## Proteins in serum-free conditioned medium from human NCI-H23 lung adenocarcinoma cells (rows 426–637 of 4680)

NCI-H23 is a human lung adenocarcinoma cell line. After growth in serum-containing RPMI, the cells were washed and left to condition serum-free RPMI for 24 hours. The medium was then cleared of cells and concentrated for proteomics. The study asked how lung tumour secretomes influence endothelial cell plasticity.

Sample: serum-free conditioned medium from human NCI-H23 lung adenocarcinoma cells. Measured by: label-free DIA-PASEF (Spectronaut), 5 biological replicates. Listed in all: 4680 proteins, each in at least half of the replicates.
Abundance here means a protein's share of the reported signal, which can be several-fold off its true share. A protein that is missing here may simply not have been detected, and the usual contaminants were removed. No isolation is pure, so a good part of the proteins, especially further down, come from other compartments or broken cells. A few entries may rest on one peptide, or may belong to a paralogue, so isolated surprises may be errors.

| Gene | Accession | Name | Amount (ppm) | Seen in | Known location |
| --- | --- | --- | --- | --- | --- |
| DDX5 | P17844 | Probable ATP-dependent RNA helicase DDX5 | 420 | 5/5 | nucleus and nucleolus |
| PUF60 | Q9UHX1 | Poly(U)-binding-splicing factor PUF60 | 420 | 5/5 | nucleus |
| CCT7 | Q99832 | T-complex protein 1 subunit eta | 420 | 5/5 | cytoplasm |
| UBE2I | P63279 | SUMO-conjugating enzyme UBC9 | 420 | 5/5 | nucleus and cytoplasm |
| HYOU1 | Q9Y4L1 | Hypoxia up-regulated protein 1 | 420 | 5/5 | endoplasmic reticulum |
| GBA1 | P04062 | Lysosomal acid glucosylceramidase | 420 | 5/5 | lysosome |
| NIT2 | Q9NQR4 | Omega-amidase NIT2 | 410 | 5/5 | cytoplasm |
| RPL5 | P46777 | Large ribosomal subunit protein uL18 | 410 | 5/5 | cytoplasm and nucleus |
| CMBL | Q96DG6 | Carboxymethylenebutenolidase homolog | 410 | 5/5 | cytoplasm and cytosol |
| NASP | P49321 | Nuclear autoantigenic sperm protein | 410 | 5/5 | cytoplasm and nucleus |
| SFN | P31947 | 14-3-3 protein sigma | 410 | 5/5 | cytoplasm and nucleus |
| SPTAN1 | Q13813 | Spectrin alpha chain, non-erythrocytic 1 | 410 | 5/5 | cytoplasm and cytoskeleton |
| H1-4 | P10412 | Histone H1.4 | 410 | 5/5 | nucleus and chromosome |
| CNPY2 | Q9Y2B0 | Protein canopy homolog 2 | 400 | 5/5 | endoplasmic reticulum |
| YARS1 | P54577 | Tyrosine--tRNA ligase, cytoplasmic | 400 | 5/5 | cytoplasm and nucleus |
| GNPDA1 | P46926 | Glucosamine-6-phosphate deaminase 1 | 400 | 5/5 | cytoplasm |
| PPP2R1A | P30153 | Serine/threonine-protein phosphatase 2A 65 kDa regulatory subunit A alpha isoform | 400 | 5/5 | cytoplasm and nucleus |
| TFG | Q92734 | Protein TFG | 400 | 5/5 | endoplasmic reticulum |
| PRPF19 | Q9UMS4 | Pre-mRNA-processing factor 19 | 400 | 5/5 | nucleus and nucleoplasm |
| TUBA1C | Q9BQE3 | Tubulin alpha-1C chain | 400 | 5/5 | cytoplasm and cytoskeleton |
| TLN1 | Q9Y490 | Talin-1 | 390 | 5/5 | cell projection and ruffle membrane |
| ACTN2 | P35609 | Alpha-actinin-2 | 390 | 5/5 | cytoplasm and myofibril |
| SND1 | Q7KZF4 | Staphylococcal nuclease domain-containing protein 1 | 390 | 5/5 | cytoplasm and nucleus |
| CTSL | P07711 | Procathepsin L | 390 | 5/5 | lysosome and apical cell membrane |
| RPS16 | P62249 | Small ribosomal subunit protein uS9 | 390 | 5/5 | cytoplasm and nucleus |
| HLA-A | P04439 | HLA class I histocompatibility antigen, A alpha chain | 390 | 5/5 | cell membrane and endoplasmic reticulum |
| RPL11 | P62913 | Large ribosomal subunit protein uL5 | 390 | 5/5 | nucleus and nucleolus |
| PCMT1 | P22061 | Protein-L-isoaspartate(D-aspartate) O-methyltransferase | 390 | 5/5 | cytoplasm and cytosol |
| CACYBP | Q9HB71 | Calcyclin-binding protein | 390 | 5/5 | nucleus and cytoplasm |
| HSP90AB2P | Q58FF8 | Putative heat shock protein HSP 90-beta 2 | 390 | 5/5 | cytoplasm |
| ATP5F1D | P30049 | ATP synthase F(1) complex subunit delta, mitochondrial | 390 | 5/5 | mitochondrion |
| CDC37 | Q16543 | Hsp90 co-chaperone Cdc37 | 390 | 5/5 | cytoplasm |
| RPS4X | P62701 | Small ribosomal subunit protein eS4, X isoform | 390 | 5/5 | cytoplasm and nucleus |
| RARS1 | P54136 | Arginine--tRNA ligase, cytoplasmic | 390 | 5/5 | cytoplasm and cytosol |
| PCNP | Q8WW12 | PEST proteolytic signal-containing nuclear protein | 390 | 5/5 | nucleus |
| ILF3 | Q12906 | Interleukin enhancer-binding factor 3 | 390 | 5/5 | nucleus and nucleolus |
| EIF3G | O75821 | Eukaryotic translation initiation factor 3 subunit G | 380 | 5/5 | cytoplasm and nucleus |
| SHMT2 | P34897 | Serine hydroxymethyltransferase, mitochondrial | 380 | 5/5 | mitochondrion and cytoplasm |
| VPS29 | Q9UBQ0 | Vacuolar protein sorting-associated protein 29 | 380 | 5/5 | cytoplasm and membrane |
| OTUB1 | Q96FW1 | Ubiquitin thioesterase OTUB1 | 380 | 5/5 | cytoplasm |
| PTPRF | P10586 | Receptor-type tyrosine-protein phosphatase F | 380 | 5/5 | membrane |
| EIF3B | P55884 | Eukaryotic translation initiation factor 3 subunit B | 380 | 5/5 | cytoplasm and stress granule |
| IPO7 | O95373 | Importin-7 | 380 | 5/5 | cytoplasm and nucleus |
| LYPLA1 | O75608 | Acyl-protein thioesterase 1 | 380 | 5/5 | cytoplasm and cell membrane |
| UBE2V2 | Q15819 | Ubiquitin-conjugating enzyme E2 variant 2 | 380 | 5/5 |  |
| PDCD5 | O14737 | Programmed cell death protein 5 | 380 | 5/5 |  |
| DDX1 | Q92499 | ATP-dependent RNA helicase DDX1 | 380 | 5/5 | nucleus and cytoplasm |
| EML4 | Q9HC35 | Echinoderm microtubule-associated protein-like 4 | 380 | 5/5 | cytoplasm and cytoskeleton |
| JPT1 | Q9UK76 | Jupiter microtubule associated homolog 1 | 380 | 5/5 | nucleus and cytoplasm |
| PPP2CA | P67775 | Serine/threonine-protein phosphatase 2A catalytic subunit alpha isoform | 370 | 5/5 | cytoplasm and nucleus |
| PRCP | P42785 | Lysosomal Pro-X carboxypeptidase | 370 | 5/5 | lysosome |
| GNAI3 | P08754 | Guanine nucleotide-binding protein G(i) subunit alpha-3 | 370 | 5/5 | cytoplasm and cell membrane |
| KARS1 | Q15046 | Lysine--tRNA ligase | 370 | 5/5 | cytoplasm and cytosol |
| PCDHGB5 | Q9Y5G0 | Protocadherin gamma-B5 | 370 | 5/5 | cell membrane |
| CARS1 | P49589 | Cysteine--tRNA ligase, cytoplasmic | 370 | 5/5 | cytoplasm |
| PSAT1 | Q9Y617 | Phosphoserine aminotransferase | 370 | 5/5 |  |
| RPL23A | P62750 | Large ribosomal subunit protein uL23 | 370 | 5/5 | cytoplasm and nucleus |
| VTA1 | Q9NP79 | Vacuolar protein sorting-associated protein VTA1 homolog | 370 | 5/5 | cytoplasm and endosome membrane |
| EEF1A2 | Q05639 | Elongation factor 1-alpha 2 | 370 | 5/5 | endoplasmic reticulum |
| ATP5F1B | P06576 | ATP synthase F(1) complex subunit beta, mitochondrial | 360 | 5/5 | mitochondrion |
| CRYZ | Q08257 | Quinone oxidoreductase | 360 | 5/5 | cytoplasm |
| CFL2 | Q9Y281 | Cofilin-2 | 360 | 5/5 | nucleus and cytoplasm |
| EIF2S3 | P41091 | Eukaryotic translation initiation factor 2 subunit 3 | 360 | 5/5 | cytoplasm and cytosol |
| MARCKS | P29966 | Myristoylated alanine-rich C-kinase substrate | 360 | 5/5 | cell membrane and cytoplasm |
| RAB11FIP1 | Q6WKZ4 | Rab11 family-interacting protein 1 | 360 | 5/5 | recycling endosome and cytoplasmic vesicle |
| MYL6 | P60660 | Myosin light polypeptide 6 | 360 | 5/5 |  |
| APOE | P02649 | Apolipoprotein E | 360 | 5/5 | secreted and extracellular space |
| CCL20 | P78556 | C-C motif chemokine 20 | 360 | 4/5 | secreted |
| ESD | P10768 | S-formylglutathione hydrolase | 360 | 5/5 | cytoplasm and cytoplasmic vesicle |
| CXCL2 | P19875 | C-X-C motif chemokine 2 | 360 | 5/5 | secreted |
| PRMT5 | O14744 | Protein arginine N-methyltransferase 5 | 360 | 5/5 | cytoplasm and nucleus |
| HARS1 | P12081 | Histidine--tRNA ligase, cytoplasmic | 360 | 5/5 | cytoplasm |
| PRDX4 | Q13162 | Peroxiredoxin-4 | 360 | 5/5 | cytoplasm and endoplasmic reticulum |
| BCAP31 | P51572 | B-cell receptor-associated protein 31 | 360 | 5/5 | endoplasmic reticulum |
| PDAP1 | Q13442 | 28 kDa heat- and acid-stable phosphoprotein | 360 | 5/5 |  |
| MCM6 | Q14566 | DNA replication licensing factor MCM6 | 360 | 5/5 | nucleus and chromosome |
| HABP2 | Q14520 | Factor VII-activating protease | 360 | 5/5 | secreted |
| SLC2A3 | P11169 | Solute carrier family 2, facilitated glucose transporter member 3 | 360 | 5/5 | cell membrane and perikaryon |
| PFDN4 | Q9NQP4 | Prefoldin subunit 4 | 350 | 5/5 | nucleus and cytoplasm |
| VAT1 | Q99536 | Synaptic vesicle membrane protein VAT-1 homolog | 350 | 5/5 | cytoplasm and mitochondrion |
| PGP | A6NDG6 | Glycerol-3-phosphate phosphatase | 350 | 5/5 |  |
| C1QBP | Q07021 | Complement component 1 Q subcomponent-binding protein, mitochondrial | 350 | 5/5 | mitochondrion and nucleus |
| NHERF1 | O14745 | Na(+)/H(+) exchange regulatory cofactor NHE-RF1 | 350 | 5/5 | cytoplasm and apical cell membrane |
| EIF4EBP1 | Q13541 | Eukaryotic translation initiation factor 4E-binding protein 1 | 350 | 5/5 | cytoplasm and nucleus |
| NOP2 | P46087 | 28S rRNA (cytosine(4447)-C(5))-methyltransferase | 350 | 5/5 | nucleus and nucleolus |
| RAB1A | P62820 | Ras-related protein Rab-1A | 350 | 5/5 | Golgi and endoplasmic reticulum |
| CKB | P12277 | Creatine kinase B-type | 350 | 5/5 | cytoplasm and cytosol |
| RPS5 | P46782 | Small ribosomal subunit protein uS7 | 350 | 5/5 | cytoplasm and nucleus |
| NIF3L1 | Q9GZT8 | NIF3-like protein 1 | 350 | 5/5 | cytoplasm and nucleus |
| NAP1L1 | P55209 | Nucleosome assembly protein 1-like 1 | 350 | 5/5 | nucleus and melanosome |
| HMGB3 | O15347 | High mobility group protein B3 | 350 | 5/5 | nucleus and chromosome |
| AKAP12 | Q02952 | A-kinase anchor protein 12 | 350 | 5/5 | cytoplasm and cell cortex |
| MT1E | P04732 | Metallothionein-1E | 350 | 5/5 |  |
| CDK18 | Q07002 | Cyclin-dependent kinase 18 | 340 | 5/5 |  |
| SEPTIN2 | Q15019 | Septin-2 | 340 | 5/5 | cytoplasm and cytoskeleton |
| CSTB | P04080 | Cystatin-B | 340 | 5/5 | cytoplasm and nucleus |
| SMS | P52788 | Spermine synthase | 340 | 5/5 |  |
| SUB1 | P53999 | Activated RNA polymerase II transcriptional coactivator p15 | 340 | 5/5 | nucleus |
| SRSF3 | P84103 | Serine/arginine-rich splicing factor 3 | 340 | 5/5 | nucleus and cytoplasm |
| EFNA1 | P20827 | Ephrin-A1 | 340 | 5/5 | cell membrane and secreted |
| PRDX5 | P30044 | Peroxiredoxin-5, mitochondrial | 340 | 5/5 | mitochondrion and cytoplasm |
| CORO1C | Q9ULV4 | Coronin-1C | 340 | 5/5 | cell membrane and cell projection |
| LIMCH1 | Q9UPQ0 | LIM and calponin homology domains-containing protein 1 | 340 | 5/5 | cytoplasm and cytoskeleton |
| CCT6A | P40227 | T-complex protein 1 subunit zeta | 330 | 5/5 | cytoplasm |
| IGFBP7 | Q16270 | Insulin-like growth factor-binding protein 7 | 330 | 5/5 | secreted |
| RPS6 | P62753 | Small ribosomal subunit protein eS6 | 330 | 5/5 | cytoplasm and nucleus |
| ICAM1 | P05362 | Intercellular adhesion molecule 1 | 330 | 5/5 | membrane |
| PSMD2 | Q13200 | 26S proteasome non-ATPase regulatory subunit 2 | 330 | 5/5 |  |
| MCTS1 | Q9ULC4 | Malignant T-cell-amplified sequence 1 | 330 | 5/5 | cytoplasm |
| REXO2 | Q9Y3B8 | Oligoribonuclease, mitochondrial | 330 | 5/5 | mitochondrion and cytoplasm |
| PGLS | O95336 | 6-phosphogluconolactonase | 330 | 5/5 | cytoplasm |
| JPT2 | Q9H910 | Jupiter microtubule associated homolog 2 | 330 | 5/5 | cytoplasm and nucleus |
| UGP2 | Q16851 | UTP--glucose-1-phosphate uridylyltransferase | 330 | 5/5 | cytoplasm |
| API5 | Q9BZZ5 | Apoptosis inhibitor 5 | 330 | 5/5 | nucleus and cytoplasm |
| IDH1 | O75874 | Isocitrate dehydrogenase [NADP] cytoplasmic | 330 | 5/5 | cytoplasm and cytosol |
| RPS10 | P46783 | Small ribosomal subunit protein eS10 | 320 | 5/5 | cytoplasm and nucleus |
| SNRPB | P14678 | Small nuclear ribonucleoprotein-associated proteins B and B' | 320 | 5/5 | cytoplasm and cytosol |
| CTSA | P10619 | Lysosomal protective protein | 320 | 5/5 | lysosome |
| RTN4 | Q9NQC3 | Reticulon-4 | 320 | 5/5 | endoplasmic reticulum and cell membrane |
| SNRPA1 | P09661 | U2 small nuclear ribonucleoprotein A' | 320 | 5/5 | nucleus |
| RPS15 | P62841 | Small ribosomal subunit protein uS19 | 320 | 5/5 | cytoplasm |
| CORO1B | Q9BR76 | Coronin-1B | 320 | 5/5 | cytoplasm and cytoskeleton |
| HNRNPA3 | P51991 | Heterogeneous nuclear ribonucleoprotein A3 | 320 | 5/5 | nucleus |
| VBP1 | P61758 | Prefoldin subunit 3 | 320 | 5/5 | cytoplasm and nucleus |
| PSME1 | Q06323 | Proteasome activator complex subunit 1 | 320 | 5/5 |  |
| MTDH | Q86UE4 | Protein LYRIC | 320 | 5/5 | endoplasmic reticulum and nucleus |
| RPS9 | P46781 | Small ribosomal subunit protein uS4 | 320 | 5/5 | cytoplasm and nucleus |
| RECQL | P46063 | ATP-dependent DNA helicase Q1 | 320 | 5/5 | nucleus |
| GPC1 | P35052 | Glypican-1 | 320 | 5/5 | cell membrane and endosome |
| CLIC4 | Q9Y696 | Chloride intracellular channel protein 4 | 310 | 5/5 | cytoplasm and cytoskeleton |
| RPS3A | P61247 | Small ribosomal subunit protein eS1 | 310 | 5/5 | cytoplasm and nucleus |
| NARS1 | O43776 | Asparagine--tRNA ligase, cytoplasmic | 310 | 5/5 | cytoplasm |
| HDAC2 | Q92769 | Histone deacetylase 2 | 310 | 5/5 | nucleus and cytoplasm |
| TBCB | Q99426 | Tubulin-folding cofactor B | 310 | 5/5 | cytoplasm and cytoskeleton |
| CTC1 | Q2NKJ3 | CST complex subunit CTC1 | 310 | 5/5 | nucleus and chromosome |
| CTSB | P07858 | Cathepsin B | 310 | 5/5 | lysosome and melanosome |
| UAP1 | Q16222 | UDP-N-acetylhexosamine pyrophosphorylase | 310 | 5/5 | cytoplasm and cytosol |
| MT2A/MT1G/MT1X | P02795 | Metallothionein-2 | 310 | 5/5 |  |
| GLRX3 | O76003 | Glutaredoxin-3 | 310 | 5/5 | cytoplasm and cytosol |
| UBLCP1 | Q8WVY7 | Ubiquitin-like domain-containing CTD phosphatase 1 | 310 | 5/5 | nucleus |
| CD46 | P15529 | Membrane cofactor protein | 310 | 5/5 | cytoplasmic vesicle and secretory vesicle |
| TUBB6 | Q9BUF5 | Tubulin beta-6 chain | 310 | 5/5 | cytoplasm and cytoskeleton |
| C1QTNF1 | Q9BXJ1 | Complement C1q tumor necrosis factor-related protein 1 | 310 | 5/5 | secreted |
| RPL4 | P36578 | Large ribosomal subunit protein uL4 | 310 | 5/5 | cytoplasm |
| TFPI | P10646 | Tissue factor pathway inhibitor | 310 | 5/5 | secreted and microsome membrane |
| PEPD | P12955 | Xaa-Pro dipeptidase | 310 | 5/5 |  |
| RHOA | P61586 | Transforming protein RhoA | 300 | 5/5 | cell membrane and cytoplasm |
| CANT1 | Q8WVQ1 | Soluble calcium-activated nucleotidase 1 | 300 | 5/5 | endoplasmic reticulum and Golgi |
| PFN2 | P35080 | Profilin-2 | 300 | 5/5 | cytoplasm and cytoskeleton |
| CBX3 | Q13185 | Chromobox protein homolog 3 | 300 | 5/5 | nucleus |
| PSMD3 | O43242 | 26S proteasome non-ATPase regulatory subunit 3 | 300 | 5/5 |  |
| ILF2 | Q12905 | Interleukin enhancer-binding factor 2 | 300 | 5/5 | nucleus and nucleolus |
| GRB2 | P62993 | Growth factor receptor-bound protein 2 | 300 | 5/5 | nucleus and cytoplasm |
| MYL12B/MYL12A | O14950 | Myosin regulatory light chain 12B | 300 | 5/5 |  |
| DPYSL4 | O14531 | Dihydropyrimidinase-related protein 4 | 300 | 5/5 | cytoplasm |
| KPNA2 | P52292 | Importin subunit alpha-1 | 300 | 5/5 | cytoplasm and nucleus |
| BUB3 | O43684 | Mitotic checkpoint protein BUB3 | 300 | 5/5 | nucleus and chromosome |
| RNH1 | P13489 | Ribonuclease inhibitor | 300 | 5/5 | cytoplasm and nucleus |
| TPD52L2 | O43399 | Tumor protein D54 | 300 | 5/5 |  |
| PCBD1 | P61457 | Pterin-4-alpha-carbinolamine dehydratase | 300 | 5/5 | cytoplasm and nucleus |
| STYK1 | Q6J9G0 | Tyrosine-protein kinase STYK1 | 300 | 5/5 | membrane |
| AHCYL2 | Q96HN2 | Adenosylhomocysteinase 3 | 300 | 5/5 | cytoplasm and microsome |
| LANCL1 | O43813 | Glutathione S-transferase LANCL1 | 300 | 5/5 | cytoplasm and cell membrane |
| RPS7 | P62081 | Small ribosomal subunit protein eS7 | 290 | 5/5 | cytoplasm and cytoskeleton |
| FTH1 | P02794 | Ferritin heavy chain | 290 | 5/5 | cytoplasm and lysosome |
| RPS2 | P15880 | Small ribosomal subunit protein uS5 | 290 | 5/5 | cytoplasm and nucleus |
| SERPINH1 | P50454 | Serpin H1 | 290 | 5/5 | endoplasmic reticulum |
| CHMP1B | Q7LBR1 | Charged multivesicular body protein 1b | 290 | 5/5 | cytoplasm and cytosol |
| EIF1AX | P47813 | Eukaryotic translation initiation factor 1A, X-chromosomal | 290 | 5/5 | cytoplasm |
| ATP1A1 | P05023 | Sodium/potassium-transporting ATPase subunit alpha-1 | 290 | 5/5 | cell membrane and basolateral cell membrane |
| RPL35A | P18077 | Large ribosomal subunit protein eL33 | 290 | 5/5 | cytoplasm |
| ITGB1 | P05556 | Integrin beta-1 | 290 | 5/5 | cell membrane and cell projection |
| COL1A1 | P02452 | Collagen alpha-1(I) chain | 290 | 5/5 | secreted and extracellular space |
| MCAM | P43121 | Cell surface glycoprotein MUC18 | 290 | 5/5 | membrane |
| SNRPD1 | P62314 | Small nuclear ribonucleoprotein Sm D1 | 290 | 5/5 | cytoplasm and cytosol |
| ACOT7 | O00154 | Cytosolic acyl coenzyme A thioester hydrolase | 290 | 5/5 | cytoplasm and cytosol |
| SF3B3 | Q15393 | Splicing factor 3B subunit 3 | 290 | 5/5 | nucleus |
| ETF1 | P62495 | Eukaryotic peptide chain release factor subunit 1 | 290 | 5/5 | cytoplasm |
| SEMA3C | Q99985 | Semaphorin-3C | 290 | 5/5 | secreted |
| RPS23 | P62266 | Small ribosomal subunit protein uS12 | 290 | 5/5 | cytoplasm and cytosol |
| PVR | P15151 | Poliovirus receptor | 290 | 5/5 | cell membrane and secreted |
| TXNL1 | O43396 | Thioredoxin-like protein 1 | 290 | 5/5 | cytoplasm and nucleus |
| ADAM10 | O14672 | Disintegrin and metalloproteinase domain-containing protein 10 | 290 | 5/5 | cell membrane and Golgi |
| MCM2 | P49736 | DNA replication licensing factor MCM2 | 290 | 5/5 | nucleus and chromosome |
| PFDN5 | Q99471 | Prefoldin subunit 5 | 280 | 5/5 | nucleus and cytoplasm |
| KTN1 | Q86UP2 | Kinectin | 280 | 5/5 | endoplasmic reticulum |
| EIF3F | O00303 | Eukaryotic translation initiation factor 3 subunit F | 280 | 5/5 | cytoplasm |
| FN1 | P02751 | Fibronectin | 280 | 5/5 | secreted and extracellular space |
| FAM3C | Q92520 | Protein FAM3C | 280 | 5/5 | secreted and cytoplasmic vesicle |
| L1CAM | P32004 | Neural cell adhesion molecule L1 | 280 | 5/5 | cell membrane and cell projection |
| NUCKS1 | Q9H1E3 | Nuclear ubiquitous casein and cyclin-dependent kinase substrate 1 | 280 | 5/5 | nucleus and chromosome |
| GSPT1 | P15170 | Eukaryotic peptide chain release factor GTP-binding subunit ERF3A | 280 | 5/5 |  |
| UBE2A | P49459 | Ubiquitin-conjugating enzyme E2 A | 280 | 5/5 | late endosome and lysosome |
| H2BC11/H2BC17/H2BC3/… | P06899 | Histone H2B type 1-J | 280 | 5/5 | nucleus and chromosome |
| SDCBP | O00560 | Syntenin-1 | 280 | 5/5 | cell junction and focal adhesion |
| SIPA1L1 | O43166 | Signal-induced proliferation-associated 1-like protein 1 | 280 | 4/5 | cytoplasm and cytoskeleton |
| S100A10 | P60903 | Protein S100-A10 | 280 | 5/5 |  |
| COPB2 | P35606 | Coatomer subunit beta' | 280 | 5/5 | cytoplasm and cytosol |
| RCN1 | Q15293 | Reticulocalbin-1 | 280 | 5/5 | endoplasmic reticulum |
| CRKL | P46109 | Crk-like protein | 280 | 5/5 |  |
| AKR1B10 | O60218 | Aldo-keto reductase family 1 member B10 | 270 | 5/5 | lysosome and secreted |
| HLA-C | P10321 | HLA class I histocompatibility antigen, C alpha chain | 270 | 5/5 | cell membrane and endoplasmic reticulum |
| EREG | O14944 | Proepiregulin | 270 | 5/5 | secreted and extracellular space |
| GNB2 | P62879 | Guanine nucleotide-binding protein G(I)/G(S)/G(T) subunit beta-2 | 270 | 5/5 | cytoplasm and perinuclear region |
| SKP1 | P63208 | S-phase kinase-associated protein 1 | 270 | 5/5 |  |
| PITPNB | P48739 | Phosphatidylinositol transfer protein beta isoform | 270 | 5/5 | Golgi and endoplasmic reticulum |
| RPL7 | P18124 | Large ribosomal subunit protein uL30 | 270 | 5/5 | cytoplasm |
| AKR1A1 | P14550 | Aldo-keto reductase family 1 member A1 | 270 | 5/5 | cytoplasm and cytosol |
| PSMD9 | O00233 | 26S proteasome non-ATPase regulatory subunit 9 | 270 | 5/5 |  |
| ECH1 | Q13011 | Delta(3,5)-Delta(2,4)-dienoyl-CoA isomerase, mitochondrial | 270 | 5/5 | mitochondrion and peroxisome |
| PPA1 | Q15181 | Inorganic pyrophosphatase | 270 | 5/5 | cytoplasm |
| VEGFA | P15692 | Vascular endothelial growth factor A, long form | 270 | 5/5 | cytoplasm and nucleus |